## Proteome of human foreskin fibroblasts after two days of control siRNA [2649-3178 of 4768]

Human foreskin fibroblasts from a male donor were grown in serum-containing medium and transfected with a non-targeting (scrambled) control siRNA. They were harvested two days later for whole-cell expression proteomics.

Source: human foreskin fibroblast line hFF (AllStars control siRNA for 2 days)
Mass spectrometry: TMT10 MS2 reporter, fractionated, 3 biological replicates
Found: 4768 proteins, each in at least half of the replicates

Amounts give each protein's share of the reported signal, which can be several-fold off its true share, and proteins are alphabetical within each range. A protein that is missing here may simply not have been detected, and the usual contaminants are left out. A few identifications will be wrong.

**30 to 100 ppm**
AAGAB (Alpha- and gamma-adaptin-binding protein p34); ABLIM3 (Actin-binding LIM protein 3); ABRACL (Costars family protein ABRACL); ACADS (Short-chain specific acyl-CoA dehydrogenase, mitochondrial); ACBD5 (Acyl-CoA-binding domain-containing protein 5); ACOT13 (Acyl-coenzyme A thioesterase 13); ACY1 (Aminoacylase-1); ADGRE5 (Adhesion G protein-coupled receptor E5); ADNP (Activity-dependent neuroprotector homeobox protein); ADPGK (ADP-dependent glucokinase); AGPAT3 (1-acyl-sn-glycerol-3-phosphate acyltransferase gamma); AKAP8 (A-kinase anchor protein 8); ALAD (Delta-aminolevulinic acid dehydratase); ALG5 (Dolichyl-phosphate beta-glucosyltransferase); ANAPC7 (Anaphase-promoting complex subunit 7); ANTXR2 (Anthrax toxin receptor 2); AP1S2 (AP-1 complex subunit sigma-2); APBB1IP (Amyloid beta A4 precursor protein-binding family B member 1-interacting protein); APOBEC3C (DNA dC->dU-editing enzyme APOBEC-3C); AQR (RNA helicase aquarius); ARFGEF2 (Brefeldin A-inhibited guanine nucleotide-exchange protein 2); ARHGAP12 (Rho GTPase-activating protein 12); ARHGEF12 (Rho guanine nucleotide exchange factor 12); ARID1A (AT-rich interactive domain-containing protein 1A); ARL2 (ADP-ribosylation factor-like protein 2).
ARL6IP4 (ADP-ribosylation factor-like protein 6-interacting protein 4); ARMC1 (Armadillo repeat-containing protein 1); ARMC6 (Armadillo repeat-containing protein 6); ARMH3 (Armadillo-like helical domain-containing protein 3); ASF1A (Histone chaperone ASF1A); ASH2L (Set1/Ash2 histone methyltransferase complex subunit ASH2); ATG12 (Ubiquitin-like protein ATG12); ATG4B (Cysteine protease ATG4B); ATG5 (Autophagy protein 5); ATP11C (Phospholipid-transporting ATPase IG); ATP1B1 (Sodium/potassium-transporting ATPase subunit beta-1); ATP2C1 (Calcium-transporting ATPase type 2C member 1); ATP6AP2 (Renin receptor); ATP6V1D (V-type proton ATPase subunit D); ATRX (Transcriptional regulator ATRX); BAG6 (Large proline-rich protein BAG6); BCAT2 (Branched-chain-amino-acid aminotransferase, mitochondrial); BCCIP (BRCA2 and CDKN1A-interacting protein); BDH2 (Dehydrogenase/reductase SDR family member 6); BICD2 (Protein bicaudal D homolog 2); BMS1 (Ribosome biogenesis protein BMS1 homolog); BNIP1 (Vesicle transport protein SEC20); BOLA2 (BolA-like protein 2); BRCC3 (Lys-63-specific deubiquitinase BRCC36); BYSL (Bystin).
C11orf68 (UPF0696 protein C11orf68); C1GALT1 (Glycoprotein-N-acetylgalactosamine 3-beta-galactosyltransferase 1); CALCOCO1 (Calcium-binding and coiled-coil domain-containing protein 1); CALHM5 (Calcium homeostasis modulator protein 5); CAMK1 (Calcium/calmodulin-dependent protein kinase type 1); CARHSP1 (Calcium-regulated heat-stable protein 1); CASK (Peripheral plasma membrane protein CASK); CASP3 (Caspase-3); CASP4 (Caspase-4); CASP6 (Caspase-6); CASP7 (Caspase-7); CBL (E3 ubiquitin-protein ligase CBL); CC2D1B (Coiled-coil and C2 domain-containing protein 1B); CCBE1 (Collagen and calcium-binding EGF domain-containing protein 1); CCDC134 (Coiled-coil domain-containing protein 134); CCDC88A (Girdin); CCS (Copper chaperone for superoxide dismutase); CDC27 (Cell division cycle protein 27 homolog); CDC73 (Parafibromin); CDK2 (Cyclin-dependent kinase 2); CDK6 (Cyclin-dependent kinase 6); CDK7 (Cyclin-dependent kinase 7); CEBPB (CCAAT/enhancer-binding protein beta); CFAP20 (Cilia- and flagella-associated protein 20); CHMP1A (Charged multivesicular body protein 1a).
CHTOP (Chromatin target of PRMT1 protein); CLASP2 (CLIP-associating protein 1); CLEC16A (Protein CLEC16A); CLNS1A (Methylosome subunit pICln); CMTR1 (Cap-specific mRNA (nucleoside-2'-O-)-methyltransferase 1); CNOT3 (CCR4-NOT transcription complex subunit 3); CNRIP1 (CB1 cannabinoid receptor-interacting protein 1); CNTNAP1 (Contactin-associated protein 1); COA7 (Cytochrome c oxidase assembly factor 7); COASY (Bifunctional coenzyme A synthase); COG5 (Conserved oligomeric Golgi complex subunit 5); COG7 (Conserved oligomeric Golgi complex subunit 7); COL4A2 (Collagen alpha-2(IV) chain); COL7A1 (Collagen alpha-1(VII) chain); COMMD2 (COMM domain-containing protein 2); COMMD6 (COMM domain-containing protein 6); COMMD8 (COMM domain-containing protein 8); COMMD9 (COMM domain-containing protein 9); COX5B (Cytochrome c oxidase subunit 5B, mitochondrial); COX7A2 (Cytochrome c oxidase subunit 7A2, mitochondrial); CPSF1 (Cleavage and polyadenylation specificity factor subunit 1); CRNKL1 (Crooked neck-like protein 1); CSTF1 (Cleavage stimulation factor subunit 1); CTBP2 (C-terminal-binding protein 2); CTBS (Di-N-acetylchitobiase).
CTR9 (RNA polymerase-associated protein CTR9 homolog); CUX1 (Protein CASP); CYP20A1 (Cytochrome P450 20A1); DBI (Acyl-CoA-binding protein); DBR1 (Lariat debranching enzyme); DCUN1D1 (DCN1-like protein 1); DDI2 (Protein DDI1 homolog 2); DDT/DDTL (D-dopachrome decarboxylase); DDX20 (Probable ATP-dependent RNA helicase DDX20); DDX3Y (ATP-dependent RNA helicase DDX3Y); DDX41 (Probable ATP-dependent RNA helicase DDX41); DECR2 (Peroxisomal 2,4-dienoyl-CoA reductase [(3E)-enoyl-CoA-producing]); DEGS1 (Sphingolipid delta(4)-desaturase DES1); DENND10/DENND10P1 (DENN domain-containing protein 10); DESI1 (Desumoylating isopeptidase 1); DHPS (Deoxyhypusine synthase); DIABLO (Diablo IAP-binding mitochondrial protein); DLC1 (Rho GTPase-activating protein 7); DNAJB4 (DnaJ homolog subfamily B member 4); DNAJB6 (DnaJ homolog subfamily B member 6); DNAJC19 (Mitochondrial import inner membrane translocase subunit TIM14); DNAJC2 (DnaJ homolog subfamily C member 2); DNM1 (Dynamin-1); DNPEP (Aspartyl aminopeptidase); DPF2 (Zinc finger protein ubi-d4).
DR1 (Protein Dr1); DRAP1 (Dr1-associated corepressor); DSC2 (Desmocollin-2); DUT (Deoxyuridine 5'-triphosphate nucleotidohydrolase, mitochondrial); DYNLL2 (Dynein light chain 2, cytoplasmic); DYNLT3 (Dynein light chain Tctex-type 3); EEFSEC (Selenocysteine-specific elongation factor); EHBP1L1 (EH domain-binding protein 1-like protein 1); EI24 (Etoposide-induced protein 2.4 homolog); ELMO1 (Engulfment and cell motility protein 1); ELN (Elastin); ELP2 (Elongator complex protein 2); EMC3 (ER membrane protein complex subunit 3); EMC8 (ER membrane protein complex subunit 8); EML1 (Echinoderm microtubule-associated protein-like 1); ENDOD1 (Endonuclease domain-containing 1 protein); ENPP1 (Ectonucleotide pyrophosphatase/phosphodiesterase family member 1); EOGT (EGF domain-specific O-linked N-acetylglucosamine transferase); EPG5 (Ectopic P granules protein 5 homolog); ERCC6L (DNA excision repair protein ERCC-6-like); ERGIC3 (Endoplasmic reticulum-Golgi intermediate compartment protein 3); ERI3 (ERI1 exoribonuclease 3); ESM1 (Endothelial cell-specific molecule 1); EXOC2 (Exocyst complex component 2); EXOSC3 (Exosome complex component RRP40).
EXOSC4 (Exosome complex component RRP41); EXOSC5 (Exosome complex component RRP46); EXOSC6 (Exosome complex component MTR3); F13A1 (Coagulation factor XIII A chain); FADS2 (Acyl-CoA 6-desaturase); FAM114A2 (Protein FAM114A2); FAM177A1 (Protein FAM177A1); FAM234A (Protein FAM234A); FARP2 (FERM, ARHGEF and pleckstrin domain-containing protein 2); FCHO2 (F-BAR domain only protein 2); FDFT1 (Squalene synthase); FECH (Ferrochelatase, mitochondrial); FHL3 (Four and a half LIM domains protein 3); FKBP11 (Peptidyl-prolyl cis-trans isomerase FKBP11); FKBP14 (Peptidyl-prolyl cis-trans isomerase FKBP14); FMNL3 (Formin-like protein 3); FMR1 (Fragile X messenger ribonucleoprotein 1); FRG1 (Protein FRG1); FRMD6 (FERM domain-containing protein 6); FRYL (Protein furry homolog-like); FTSJ1 (tRNA (cytidine(32)/guanosine(34)-2'-O)-methyltransferase); GAA (Lysosomal alpha-glucosidase); GABPA (GA-binding protein alpha chain); GALM (Galactose mutarotase); GATAD2A (Transcriptional repressor p66-alpha).
GCDH (Glutaryl-CoA dehydrogenase, mitochondrial); GDF15 (Growth/differentiation factor 15); GET4 (Golgi to ER traffic protein 4 homolog); GHITM (Growth hormone-inducible transmembrane protein); GIPC1 (PDZ domain-containing protein GIPC1); GNAQ (Guanine nucleotide-binding protein G(q) subunit alpha); GNL2 (Nucleolar GTP-binding protein 2); GNPAT (Dihydroxyacetone phosphate acyltransferase); GOLGA7 (Golgin subfamily A member 7); GOLPH3 (Golgi phosphoprotein 3); GOLT1B (Vesicle transport protein GOT1B); GOSR1 (Golgi SNAP receptor complex member 1); GPAA1 (GPI-anchor transamidase component GPAA1); GPKOW (G-patch domain and KOW motifs-containing protein); GRN (Progranulin); GRWD1 (Glutamate-rich WD repeat-containing protein 1); GTF2H1 (General transcription factor IIH subunit 1); GTF3C4 (General transcription factor 3C polypeptide 4); GUK1 (Guanylate kinase); HDAC6 (Protein deacetylase HDAC6); HDAC7 (Histone deacetylase 7); HDGFL3 (Hepatoma-derived growth factor-related protein 3); HEXIM1/HEXIM2 (Protein HEXIM1); HGH1 (Protein HGH1 homolog); HSPB6 (Heat shock protein beta-6).
HSPB7 (Heat shock protein beta-7); HSPBP1 (Hsp70-binding protein 1); IKBKG (NF-kappa-B essential modulator); IL6ST (Interleukin-6 receptor subunit beta); ILKAP (Integrin-linked kinase-associated serine/threonine phosphatase 2C); IMP3 (U3 small nucleolar ribonucleoprotein protein IMP3); IMPDH1 (Inosine-5'-monophosphate dehydrogenase 1); IRGQ (Immunity-related GTPase family Q protein); ISCU (Iron-sulfur cluster assembly enzyme ISCU); ISG15 (Ubiquitin-like protein ISG15); ITCH (E3 ubiquitin-protein ligase Itchy homolog); ITGA4 (Integrin alpha-4); JAK1 (Tyrosine-protein kinase JAK1); JUN (Transcription factor Jun); KCTD10 (BTB/POZ domain-containing adapter for CUL3-mediated RhoA degradation protein 3); KIAA1755 (Uncharacterized protein KIAA1755); KIF2C (Kinesin-like protein KIF2C); KIF3B (Kinesin-like protein KIF3B); LAMA2 (Laminin subunit alpha-2); LAMTOR4 (Ragulator complex protein LAMTOR4); LARP4 (La-related protein 4); LDLR (Low-density lipoprotein receptor); LIG1 (DNA ligase 1); LLPH (Protein LLP homolog); LMF1 (Lipase maturation factor 1).
LNPEP (Leucyl-cystinyl aminopeptidase); LOX (Protein-lysine 6-oxidase); LRSAM1 (E3 ubiquitin-protein ligase LRSAM1); LSM12 (Protein LSM12); LSM14A (Protein LSM14 homolog A); LSM14B (LSM family member 14B); LSM6 (U6 snRNA-associated Sm-like protein LSm6); MAB21L1/MAB21L2 (Putative nucleotidyltransferase MAB21L1); MAIP1 (m-AAA protease-interacting protein 1, mitochondrial); MANBA (Beta-mannosidase); MAP3K7 (Mitogen-activated protein kinase kinase kinase 7); MAP4K5 (Mitogen-activated protein kinase kinase kinase kinase 5); MAP7D3 (MAP7 domain-containing protein 3); MAPK9 (Mitogen-activated protein kinase 9); MBD3 (Methyl-CpG-binding domain protein 3); MCAM (Cell surface glycoprotein MUC18); ME1 (NADP-dependent malic enzyme); MED17 (Mediator of RNA polymerase II transcription subunit 17); MEPCE (7SK snRNA methylphosphate capping enzyme); METTL3 (N(6)-adenosine-methyltransferase catalytic subunit METTL3); MGAT1 (Alpha-1,3-mannosyl-glycoprotein 2-beta-N-acetylglucosaminyltransferase); MICALL1 (MICAL-like protein 1); MIPEP (Mitochondrial intermediate peptidase); MIX23 (Protein MIX23); MORF4L1 (Mortality factor 4-like protein 1).
MPST (3-mercaptopyruvate sulfurtransferase); MRPL13 (Large ribosomal subunit protein uL13m); MRPL14 (Large ribosomal subunit protein uL14m); MRPL15 (Large ribosomal subunit protein uL15m); MRPL17 (Large ribosomal subunit protein bL17m); MRPL20 (Large ribosomal subunit protein bL20m); MRPL4 (Large ribosomal subunit protein uL4m); MRPL40 (Large ribosomal subunit protein mL40); MRPL43 (Large ribosomal subunit protein mL43); MRPL48 (Large ribosomal subunit protein mL48); MRPL50 (Large ribosomal subunit protein mL50); MRPL57 (Large ribosomal subunit protein mL63); MRPS12 (Small ribosomal subunit protein uS12m); MRPS16 (Small ribosomal subunit protein bS16m); MRPS18B (Small ribosomal subunit protein mS40); MRPS23 (Small ribosomal subunit protein mS23); MRPS25 (Small ribosomal subunit protein mS25); MSH3 (DNA mismatch repair protein Msh3); MSTO1 (Protein misato homolog 1); MTA1 (Metastasis-associated protein MTA1); MTCL1 (Microtubule cross-linking factor 1); MTMR6 (Phosphatidylinositol-3,5-bisphosphate 3-phosphatase MTMR6); MVB12A (Multivesicular body subunit 12A); MYADM (Myeloid-associated differentiation marker); MYL3 (Myosin light chain 3).
NAE1 (NEDD8-activating enzyme E1 regulatory subunit); NAGA (Alpha-N-acetylgalactosaminidase); NBN (Nibrin); NBR1 (Next to BRCA1 gene 1 protein); NCBP2 (Nuclear cap-binding protein subunit 2); NDUFA2 (NADH dehydrogenase [ubiquinone] 1 alpha subcomplex subunit 2); NEDD1 (Protein NEDD1); NF1 (Neurofibromin); NFIC (Nuclear factor 1 C-type); NFKB1 (Nuclear factor NF-kappa-B p105 subunit); NFKB2 (Nuclear factor NF-kappa-B p100 subunit); NIF3L1 (NIF3-like protein 1); NOC3L (Nucleolar complex protein 3 homolog); NOL7 (U3 small nucleolar RNA-associated protein NOL7); NOSIP (Nitric oxide synthase-interacting protein); NPEPL1 (Probable aminopeptidase NPEPL1); NQO2 (Ribosyldihydronicotinamide dehydrogenase [quinone]); NSD3 (Histone-lysine N-methyltransferase NSD3); NUBP1 (Cytosolic Fe-S cluster assembly factor NUBP1); NUCB1 (Nucleobindin-1); NUDT1 (Oxidized purine nucleoside triphosphate hydrolase); NUDT4/NUDT4B (Diphosphoinositol polyphosphate phosphohydrolase 2); NUMB (Protein numb homolog); NUP58 (Nucleoporin p58/p45); NUSAP1 (Nucleolar and spindle-associated protein 1).
OCIAD1 (OCIA domain-containing protein 1); OSBPL9 (Oxysterol-binding protein-related protein 9); OVCA2 (Esterase OVCA2); OXA1L (Mitochondrial inner membrane protein OXA1L); PAK1IP1 (p21-activated protein kinase-interacting protein 1); PARP14 (Protein mono-ADP-ribosyltransferase PARP14); PARVB (Beta-parvin); PATL1 (Protein PAT1 homolog 1); PBRM1 (Protein polybromo-1); PCDH18 (Protocadherin-18); PCDHGC3 (Protocadherin gamma-C3); PCK2 (Phosphoenolpyruvate carboxykinase [GTP], mitochondrial); PDCD4 (Programmed cell death protein 4); PDCL3 (Phosducin-like protein 3); PDE12 (2',5'-phosphodiesterase 12); PDP1 ([Pyruvate dehydrogenase [acetyl-transferring]]-phosphatase 1, mitochondrial); PDXK (Pyridoxal kinase); PEAK1 (Inactive tyrosine-protein kinase PEAK1); PHAX (Phosphorylated adapter RNA export protein); PHF3 (PHD finger protein 3); PHLDA1 (Pleckstrin homology-like domain family A member 1); PHLDB2 (Pleckstrin homology-like domain family B member 2); PI4K2A (Phosphatidylinositol 4-kinase type 2-alpha); PI4KA (Phosphatidylinositol 4-kinase alpha); PIK3R4 (Phosphoinositide 3-kinase regulatory subunit 4).
PIP4K2B (Phosphatidylinositol 5-phosphate 4-kinase type-2 beta); PIP4K2C (Phosphatidylinositol 5-phosphate 4-kinase type-2 gamma); PIP4P2 (Type 2 phosphatidylinositol 4,5-bisphosphate 4-phosphatase); PLAUR (Urokinase plasminogen activator surface receptor); PLIN2 (Perilipin-2); PLK1 (Serine/threonine-protein kinase PLK1); PLPBP (Pyridoxal phosphate homeostasis protein); PLPP3 (Phospholipid phosphatase 3); PLRG1 (Pleiotropic regulator 1); PMVK (Phosphomevalonate kinase); PNPLA6 (Patatin-like phospholipase domain-containing protein 6); POFUT2 (GDP-fucose protein O-fucosyltransferase 2); POLR2C (DNA-directed RNA polymerase II subunit RPB3); POLR2J (DNA-directed RNA polymerase II subunit RPB11-a); POLR2L (DNA-directed RNA polymerases I, II, and III subunit RPABC5); POP1 (Ribonucleases P/MRP protein subunit POP1); PPAN (Suppressor of SWI4 1 homolog); PPFIA1 (Liprin-alpha-1); PPIC (Peptidyl-prolyl cis-trans isomerase C); PPIH (Peptidyl-prolyl cis-trans isomerase H); PPIP5K2 (Inositol hexakisphosphate and diphosphoinositol-pentakisphosphate kinase 2); PPM1A (Protein phosphatase 1A); PPM1F (Protein phosphatase 1F); PPP1CC (Serine/threonine-protein phosphatase PP1-gamma catalytic subunit); PPP1R10 (Serine/threonine-protein phosphatase 1 regulatory subunit 10).
PPP1R12C (Protein phosphatase 1 regulatory subunit 12C); PPP1R2/PPP1R2B (Protein phosphatase inhibitor 2); PPP1R9B (Neurabin-2); PPP3R1 (Calcineurin subunit B type 1); PPP4R2 (Serine/threonine-protein phosphatase 4 regulatory subunit 2); PQBP1 (Polyglutamine-binding protein 1); PRCP (Lysosomal Pro-X carboxypeptidase); PREB (Guanine nucleotide-exchange factor SEC12); PRKAB1 (5'-AMP-activated protein kinase subunit beta-1); PRKCE (Protein kinase C epsilon type); PRMT3 (Protein arginine N-methyltransferase 3); PRPF38A (Pre-mRNA-splicing factor 38A); PRPSAP2 (Phosphoribosyl pyrophosphate synthase-associated protein 2); PSD3 (PH and SEC7 domain-containing protein 3); PSMB8 (Proteasome subunit beta type-8); PSME3IP1 (PSME3-interacting protein); PTGES2 (Prostaglandin E synthase 2); PTPN13 (Tyrosine-protein phosphatase non-receptor type 13); PTPN14 (Tyrosine-protein phosphatase non-receptor type 14); PTPRK (Receptor-type tyrosine-protein phosphatase kappa); PWP2 (Periodic tryptophan protein 2 homolog); PXK (PX domain-containing protein kinase-like protein); PYCR1 (Pyrroline-5-carboxylate reductase 1, mitochondrial); PYCR3 (Pyrroline-5-carboxylate reductase 3); QRICH1 (Transcriptional regulator QRICH1).
RAB11FIP5 (Rab11 family-interacting protein 5); RAB21 (Ras-related protein Rab-21); RAB27A (Ras-related protein Rab-27A); RAB4A (Ras-related protein Rab-4A); RABGAP1L (Rab GTPase-activating protein 1-like); RABL3 (Rab-like protein 3); RASA2 (Ras GTPase-activating protein 2); RB1 (Retinoblastoma-associated protein); RBM27 (RNA-binding protein 27); RETREG3 (Reticulophagy regulator 3); RFC1 (Replication factor C subunit 1); RNF114 (E3 ubiquitin-protein ligase RNF114); RNF20 (E3 ubiquitin-protein ligase BRE1A); RNPS1 (RNA-binding protein with serine-rich domain 1); RP2 (Protein XRP2); RPL7L1 (Ribosomal protein uL30-like); RPLP1 (Large ribosomal subunit protein P1); RPS6KB1 (Ribosomal protein S6 kinase beta-1); RRP1 (Ribosomal RNA processing protein 1 homolog A); RRP15 (RRP15-like protein); RRP9 (U3 small nucleolar RNA-interacting protein 2); RTF1 (RNA polymerase-associated protein RTF1 homolog); RTN1 (Reticulon-1); RUFY2 (RUN and FYVE domain-containing protein 2); RWDD4 (RWD domain-containing protein 4).
SAMHD1 (Deoxynucleoside triphosphate triphosphohydrolase SAMHD1); SCAMP1 (Secretory carrier-associated membrane protein 1); SCAMP4 (Secretory carrier-associated membrane protein 4); SCO1 (Protein SCO1 homolog, mitochondrial); SDC4 (Syndecan-4); SEC24B (Protein transport protein Sec24B); SEPTIN10 (Septin-10); SEPTIN8 (Septin-8); SF3B4 (Splicing factor 3B subunit 4); SF3B6 (Splicing factor 3B subunit 6); SGTB (Small glutamine-rich tetratricopeptide repeat-containing protein beta); SHCBP1 (SHC SH2 domain-binding protein 1); SHFL (Shiftless antiviral inhibitor of ribosomal frameshifting protein); SHMT1 (Serine hydroxymethyltransferase, cytosolic); SHROOM3 (Protein Shroom3); SIRPA (Tyrosine-protein phosphatase non-receptor type substrate 1); SKIC2 (Superkiller complex protein 2); SLC25A11 (Mitochondrial 2-oxoglutarate/malate carrier protein); SLC25A4 (ADP/ATP translocase 1); SLC33A1 (Acetyl-coenzyme A transporter 1); SLC9A1 (Sodium/hydrogen exchanger 1); SMAP1 (Stromal membrane-associated protein 1); SMARCA1 (SWI/SNF-related matrix-associated actin-dependent regulator of chromatin subfamily A member 1); SMARCAD1 (SWI/SNF-related matrix-associated actin-dependent regulator of chromatin subfamily A containing DEAD/H box 1); SMNDC1 (Survival of motor neuron-related-splicing factor 30).
SNAP29 (Synaptosomal-associated protein 29); SNAPIN (SNARE-associated protein Snapin); SNRPF (Small nuclear ribonucleoprotein F); SNRPG/SNRPGP15 (Small nuclear ribonucleoprotein G); SNX27 (Sorting nexin-27); SNX4 (Sorting nexin-4); SNX8 (Sorting nexin-8); SPC25 (Kinetochore protein Spc25); SPOCK2 (Testican-2); SRFBP1 (Serum response factor-binding protein 1); SRR (Serine racemase); SSR3 (Translocon-associated protein subunit gamma); STAMBP (STAM-binding protein); STEAP1 (STEAP1 protein); STIM1 (Stromal interaction molecule 1); STK38 (Serine/threonine-protein kinase 38); STX18 (Syntaxin-18); STX2 (Syntaxin-2); STX4 (Syntaxin-4); STX5 (Syntaxin-5); STX8 (Syntaxin-8); SUGP2 (SURP and G-patch domain-containing protein 2); SURF4 (Surfeit locus protein 4); SYNJ2 (Synaptojanin-2); SYNJ2BP (Synaptojanin-2-binding protein).
TACO1 (Translational activator of cytochrome c oxidase 1); TATDN1 (Deoxyribonuclease TATDN1); TBCC (Tubulin-specific chaperone C); TBK1 (Serine/threonine-protein kinase TBK1); TCEAL4 (Transcription elongation factor A protein-like 4); TEAD1 (Transcriptional enhancer factor TEF-1); TET1 (Methylcytosine dioxygenase TET1); TEX10 (Testis-expressed protein 10); TFB2M (Dimethyladenosine transferase 2, mitochondrial); TFCP2 (Alpha-globin transcription factor CP2); TGFBR2 (TGF-beta receptor type-2); THBS2 (Thrombospondin-2); THOC2 (THO complex subunit 2); THOC7 (THO complex subunit 7); TIMMDC1 (Complex I assembly factor TIMMDC1, mitochondrial); TK1 (Thymidine kinase, cytosolic); TKFC (Triokinase/FMN cyclase); TM9SF2 (Transmembrane 9 superfamily member 2); TMA16 (Translation machinery-associated protein 16); TMEM106B (Transmembrane protein 106B); TMEM11 (Transmembrane protein 11, mitochondrial); TMEM119 (Transmembrane protein 119); TMEM192 (Transmembrane protein 192); TMEM230 (Transmembrane protein 230); TMEM263 (Transmembrane protein 263).
TMEM30A (Cell cycle control protein 50A); TMEM65 (Transmembrane protein 65); TMEM87A (Transmembrane protein 87A); TNPO2 (Transportin-2); TOM1L2 (TOM1-like protein 2); TOR1B (Torsin-1B); TOR4A (Torsin-4A); TP53I3 (Quinone oxidoreductase PIG3); TPBG (Trophoblast glycoprotein); TPMT (Thiopurine S-methyltransferase); TRAPPC2L (Trafficking protein particle complex subunit 2-like protein); TRAPPC6B (Trafficking protein particle complex subunit 6B); TRIM16 (Tripartite motif-containing protein 16); TRIM32 (E3 ubiquitin-protein ligase TRIM32); TRIP10 (Cdc42-interacting protein 4); TRMT112 (Multifunctional methyltransferase subunit TRM112-like protein); TSC22D2 (TSC22 domain family protein 2); TTC38 (Tetratricopeptide repeat protein 38); TTLL12 (Tubulin--tyrosine ligase-like protein 12); TUBGCP3 (Gamma-tubulin complex component 3); UBE2C (Ubiquitin-conjugating enzyme E2 C); UBE2Q1/UBE2Q2 (Ubiquitin-conjugating enzyme E2 Q1); UBE2R2 (Ubiquitin-conjugating enzyme E2 R2); UBE4A (Ubiquitin conjugation factor E4 A); UBE4B (Ubiquitin conjugation factor E4 B).
UBXN1 (UBX domain-containing protein 1); UFSP2 (Ufm1-specific protease 2); UGGT2 (UDP-glucose:glycoprotein glucosyltransferase 2); UQCRQ (Cytochrome b-c1 complex subunit 8); USP4 (Ubiquitin carboxyl-terminal hydrolase 4); USP48 (Ubiquitin carboxyl-terminal hydrolase 48); UTP15 (U3 small nucleolar RNA-associated protein 15 homolog); VAMP7 (Vesicle-associated membrane protein 7); VIPAS39 (Spermatogenesis-defective protein 39 homolog); VIRMA (Protein virilizer homolog); VPS41 (Vacuolar protein sorting-associated protein 41 homolog); WASHC2C (WASH complex subunit 2C); WASHC3 (WASH complex subunit 3); WDFY2 (WD repeat and FYVE domain-containing protein 2); WDR13 (WD repeat-containing protein 13); WDR6 (tRNA (34-2'-O)-methyltransferase regulator WDR6); WDR77 (Methylosome protein WDR77); WLS (Protein wntless homolog); XPO4 (Exportin-4); XRCC4 (DNA repair protein XRCC4); XRN1 (5'-3' exoribonuclease 1); XYLT1 (Xylosyltransferase 1); YES1 (Tyrosine-protein kinase Yes); YIPF5 (Protein YIPF5); YY1/YY2 (Transcriptional repressor protein YY1).
ZC3H7A (Zinc finger CCCH domain-containing protein 7A); ZCCHC8 (Zinc finger CCHC domain-containing protein 8); ZDHHC20 (Palmitoyltransferase ZDHHC20); ZNF326 (DBIRD complex subunit ZNF326); ZNF622 (Cytoplasmic 60S subunit biogenesis factor ZNF622).